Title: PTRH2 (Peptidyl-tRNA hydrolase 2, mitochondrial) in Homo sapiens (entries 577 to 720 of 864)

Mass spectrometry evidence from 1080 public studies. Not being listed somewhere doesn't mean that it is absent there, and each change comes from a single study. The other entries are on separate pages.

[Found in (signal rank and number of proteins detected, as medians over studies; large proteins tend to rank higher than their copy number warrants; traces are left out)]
- RS4;11 cells | no. 3400 of 5800 (1 study)
- heart left ventricle | no. 3300 of 5500 (3 studies, 2100 to 3400)
- midbrain organoids | no. 3500 of 6300 (1 study)
- cervical squamous cell carcinoma cells | no. 3600 of 6300 (1 study)
- LM2 cells | no. 3900 of 7400 (1 study)
- THP-1 macrophages (Homo sapiens with Vaccinia virus) | no. 3800 of 7200 (1 study)
- lymphoma cell lines | no. 4300 of 9100 (1 study)
- heart | no. 3000 of 4300 (2 studies, 2900 to 3100)
- AC16 cells (Homo sapiens with Severe acute respiratory syndrome coronavirus 2) | no. 3000 of 4400 (1 study)
- lung | no. 3500 of 5800 (5 studies, 1300 to 3900)
- urothelial cells | no. 4000 of 7500 (1 study)
- urothelial cells (Homo sapiens with BK polyomavirus) | no. 4000 of 7500 (1 study)
- OVSAHO cells | no. 3300 of 5000 (1 study)
- ovarian clear cell carcinoma cells | no. 3700 of 6100 (1 study)
- transplanted colon organoids | no. 3800 of 6700 (1 study)
- TEX cells | no. 3900 of 6800 (1 study)
- cerebral cortex | no. 3700 of 6200 (2 studies, 3000 to 4500)
- cerebral organoids | no. 3900 of 6800 (5 studies, 2000 to 4600)
- cultured adipocytes | no. 3700 of 6000 (1 study)
- interventricular septum | no. 3500 of 5400 (1 study)
- KM12SM cells | no. 3900 of 6700 (1 study)
- pancreatic neuroendocrine neoplasm | no. 4000 of 7000 (1 study)
- iPSC-derived microglia | no. 4000 of 6700 (2 studies, 3700 to 4200)
- KCNR cells | no. 4500 of 8700 (1 study)
- brain organoids (Homo sapiens with Oropouche virus) | no. 3500 of 5200 (1 study)
- mammary xenograft tumor (Homo sapiens with Mus musculus) | no. 4400 of 8300 (1 study)
- OCI-Ly1 cells | no. 4300 of 7900 (1 study)
- MAST109 cells | no. 4500 of 8700 (1 study)
- EBC-1 cells | no. 4100 of 7100 (1 study)
- white matter | no. 4100 of 6900 (1 study)
- iPSC-derived astrocytes (Homo sapiens with JC polyomavirus) | no. 4300 of 7600 (1 study)
- KBM-7 cells | no. 4300 of 7500 (1 study)
- renal proximal tubular epithelial cells (Homo sapiens with BK polyomavirus) | no. 4300 of 7500 (1 study)
- osteosarcoma cells | no. 4300 of 7100 (1 study)
- iPSC-derived retinal pigment epithelium | no. 4400 of 7600 (1 study)
- renal proximal tubular epithelial cells | no. 4400 of 7500 (1 study)
- mesangial cells | no. 4200 of 6800 (1 study)
- jejunal enterocytes | no. 4000 of 6200 (1 study)
- giant cell tumor of bone cells | no. 4300 of 7000 (1 study)
- breast | no. 4000 of 5900 (3 studies, 1300 to 4100)
- prefrontal cortex | no. 4800 of 8500 (1 study)
- melanoma | no. 4500 of 7400 (2 studies, 4300 to 4700)
- iPSC-derived midbrain progenitor cells | no. 4300 of 6700 (1 study)
- fibroblasts (Homo sapiens with Murine respirovirus) | no. 4500 of 7300 (1 study)
- thoracic aorta | no. 4400 of 6800 (1 study)
- synovial membrane | no. 4500 of 7000 (1 study)
- HFFF2 cells | no. 4400 of 6700 (1 study)
- hESC-derived organoids | no. 4700 of 7200 (1 study)
- RC-K8 cells | no. 5000 of 7800 (1 study)
- medulloblastoma | no. 5000 of 7700 (2 studies, 4800 to 5100)
- medulloblastoma tumor | no. 5200 of 8300 (1 study)

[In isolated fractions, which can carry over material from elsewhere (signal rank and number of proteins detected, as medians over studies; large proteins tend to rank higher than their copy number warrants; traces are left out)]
- SK-N-AS cells, plasma membrane | no. 160 of 4400 (1 study)
- HCT116 cells, mitochondria | no. 140 of 2700 (1 study)
- NB-EBC1 cells, plasma membrane | no. 210 of 5000 (1 study)
- SHEP21N cells, membranes | no. 170 of 3200 (1 study)
- neuroblastoma xenograft, plasma membrane | no. 200 of 4300 (1 study)
- NLF cells, plasma membrane | no. 210 of 4300 (1 study)
- HAP1 cells, mitochondria | no. 170 of 2700 (1 study)
- SH-SY5Y cells, plasma membrane | no. 260 of 4600 (1 study)
- IMR-5 cells, plasma membrane | no. 270 of 4500 (1 study)
- SH-SY5Y cells, mitochondria | no. 300 of 3000 (1 study)
- lung adenocarcinoma cell lines, membranes | no. 280 of 2200 (1 study)
- NBL-S cells, plasma membrane | no. 430 of 4800 (1 study)
- NGP cells, plasma membrane | no. 460 of 5500 (1 study)
- MDA-MB-231 cells, nucleus | no. 440 of 4600 (1 study)
- U2OS cells, mitochondria | no. 330 of 2100 (1 study)
- K562 cells, mitochondria | no. 400 of 3100 (1 study)
- SK-N-BE(2)-C cells, plasma membrane | no. 520 of 4900 (1 study)
- U2OS cells, mitochondrial membranes | no. 480 of 3600 (1 study)
- U2OS cells, mitochondria-enriched membranes | no. 510 of 3900 (1 study)
- P493-6 cells, membranes | no. 430 of 2700 (1 study)
- umbilical vein endothelial cells, mitochondria | no. 460 of 2900 (1 study)
- HepG2 cells, mitochondria | no. 360 of 1700 (1 study)
- HEK293T cells, mitochondria | no. 460 of 2800 (3 studies, 200 to 520)
- NCCIT cells, membranes | no. 540 of 3400 (1 study)
- K562 cells, mitochondria insoluble fraction | no. 490 of 2700 (1 study)
- HCT116 cells, nucleus | no. 570 of 3500 (3 studies, 370 to 780)
- induced pluripotent stem cells, mitochondria-enriched membranes | no. 560 of 3300 (1 study)
- K562 cells, lysosomal insoluble fraction | no. 610 of 3600 (1 study)
- myeloma plasma cells, cell surface | no. 480 of 2000 (1 study)
- HCT116 cells, membranes | no. 610 of 3100 (2 studies, 460 to 770)
- SH-SY5Y cells, extracellular neuromelanin-like granules | no. 500 of 1900 (1 study)
- K562 cells, lysosomes | no. 740 of 3700 (1 study)
- PC-3 cells, membranes | no. 850 of 4600 (1 study)
- glioblastoma cells, mitochondria-associated membranes | no. 1100 of 7500 (1 study)
- MDA-MB-231 cells, membranes | no. 840 of 4300 (1 study)
- IMR-90 cells, soluble fraction | no. 1100 of 7100 (1 study)
- fibroblasts, mitochondria-enriched membranes | no. 740 of 3100 (1 study)
- A549 cells, early endosomes (Homo sapiens with Influenza A virus) | no. 1200 of 7400 (1 study)
- HEK293 cells, mitochondria | no. 830 of 3100 (6 studies, 320 to 1600)
- myoblasts, membranes | no. 810 of 3000 (1 study)
- pancreatic cancer cell lines, nucleus | no. 800 of 2800 (1 study)
- ascites, extracellular vesicles | no. 820 of 2900 (1 study)
- NCI-H358 cells in decellularized lung scaffold, extracellular matrix extract (Homo sapiens with Rattus norvegicus) | no. 830 of 3000 (1 study)
- BEAS-2B cells, cytoplasm | no. 950 of 3800 (1 study)
- MRC-5 cells, membranes | no. 820 of 2800 (1 study)
- metastatic melanoma tissue, extracellular vesicles | no. 1200 of 6000 (1 study)
- HEK293F cells, microsomes | no. 940 of 3500 (1 study)
- rhabdomyosarcoma cells, membranes | no. 1100 of 4500 (1 study)
- HEK293 cells, soluble fraction | no. 1200 of 4200 (1 study)
- A549 cells, late endosomes (Homo sapiens with Influenza A virus) | no. 1600 of 7200 (1 study)
- engineered vascular tissue, soluble extract | no. 1800 of 8100 (1 study)
- fibroblasts, organelles | no. 1700 of 6700 (1 study)
- engineered vascular tissue, ECM-enriched extract (guanidine) | no. 1900 of 7800 (1 study)
- IMR-90 cells, insoluble fraction | no. 1900 of 7300 (1 study)
- fibroblasts, organelles (Homo sapiens with Murine respirovirus) | no. 1900 of 6700 (1 study)

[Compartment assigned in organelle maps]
- endoplasmic reticulum (UniProt gives mitochondrion) | MRC-5 cells, HEK293 cells, SGBS adipocytes, THP-1 cells, iNeurons, A549 cells
- lysosome (UniProt gives mitochondrion) | MRC-5 cells, fibroblasts

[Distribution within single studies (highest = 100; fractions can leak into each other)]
- autonomic ganglia cancer cell lines 100, biliary tract cancer cell lines 72, bone cancer cell lines 66, soft tissue cancer cell lines 64, down to haematopoietic and lymphoid cancer cell lines 30
- MCF7 cells 100, LCC2 cells 76, HCC1187 cells 57, HCC1569 cells 45, down to HCC70 cells 35
- MCF7 cells 100, MDA-MB-157 cells 98, T47D cells 96, HCC38 cells 68, down to BT-20 cells 43
- MDA-MB-231 cells 100, HCC2157 cells 87, HCC1599 cells 87, MDA-MB-453 cells 75, down to BT-549 cells 38
- Kasumi-1 cells 100, HL-60 cells 91, UT-7 cells 64, KG-1 cells 61, down to MM1 cells 33
- SK-MEL-3 cells 100, G-361 cells 90, SK-MEL-1 cells 51, SH-4 cells 47, down to A375 cells 22
- ALL-PO cells 100, MOLT-13 cells 78, TANOUE cells 78, MN-60 cells 75, down to TALL-104 cells 37
- COR-L24 cells 100, KYSE-270 cells 94, SU.86.86 cells 51, TT cells 49
- NUGC cells 100, MKN cells 46, HFE cells 28
- fractions of trophectoderm stem cells: nanovesicles 100, whole 35, extracellular vesicles 21
- SK-N-AS cells 100, HEK293T cells 72, Jurkat cells 59, CAL-33 cells 20
- adipocytes 100, white adipose tissue 48, stromal vascular fraction 40
- U2OS cells 100, HCT116 cells 97, HEK293T cells 68, RPE1 cells 52
- HepG2 cells 100, PLC/PRF/5 cells 84, Hep3B cells 70, HLE cells 59, down to HuH-6 cells 22
- MCF7 cells 100, LPS141 cells 72, SK-MEL-147 cells 69, K562 cells 62, down to Jurkat cells 37
- PANC-1 cells 100, HPAC cells 88, SW1990 cells 75, MIA PaCa-2 cells 66, down to AsPC-1 cells 45
- HepG2 cells 100, PLC/PRF/5 cells 83, Hep3B cells 70, HLE cells 59, down to Huh-6 cells 22
- NIH:OVCAR-3 cells 100, JHOC-5 cells 69, IGROV1 cells 61, ES-2 cells 47, down to KURAMOCHI cells 20
- fractions of HEK293T cells: REEP5-positive ER membrane vesicles 100, microsomes 14, whole 7
- fractions of HEK293T cells: SEC61b-positive ER membrane vesicles 100, microsomes 24, whole 12
- fractions of MDA-MB-231 cells: blebbisomes 100, small extracellular vesicles 95, large extracellular vesicles 55, motile vesicles 37

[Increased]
- actinomycin D + nutlin-3a vs untreated, in human A549 lung carcinoma cells (lysate): 1.7-fold (n=3)
- EBV infection (2 days) vs uninfected, in primary B cells isolated from human peripheral blood and cultured: 1.6-fold (n=3)
- EBV infection (4 days) vs uninfected, in primary B cells isolated from human peripheral blood and cultured: 2.1-fold (n=3)
- EBV infection (7 days) vs uninfected, in primary B cells isolated from human peripheral blood and cultured: 2.2-fold (n=3)
- EBV infection (14 days) vs uninfected, in primary B cells isolated from human peripheral blood and cultured: 2.3-fold (n=3)
- EBV infection (28 days) vs uninfected, in primary B cells isolated from human peripheral blood and cultured: 2.3-fold (n=3)
- adipogenic differentiation (14 days) vs undifferentiated, in human bone marrow-derived mesenchymal stromal cells expanded in culture: 2.1-fold (n=5)
- triple-negative breast tumor vs matched adjacent non-tumor tissue, in surgically resected breast tissue from patients with triple-negative breast cancer: 1.5-fold (n=9)
- TNFa-mix vs untreated, in human Caco-2 cells: 1.6-fold (n=6)
- 96 h after BCR stimulation vs before stimulation, in primary chronic lymphocytic leukemia B cells from peripheral blood of patients, cultured ex vivo: 1.9-fold (n=6)
- covalent PIN1 inhibitor CL41 vs DMSO, in cultured human cells: 1.4-fold (n=2)
- covalent PIN1 inhibitor CL71 vs DMSO, in cultured human cells: 1.3-fold (n=2)
- STM METTL3 inhibitor vs DMSO, in cultured human cells: 1.4-fold (n=4)
- rosiglitazone vs solvent control, in adipocytes differentiated in culture from stromal vascular fraction cells of human subcutaneous adipose tissue: 1.8-fold (n=7)
- toxic epidermal necrolysis vs healthy skin, in pan-cytokeratin-positive keratinocytes laser-microdissected from FFPE skin biopsies of people: quantified only in TEN (n=5)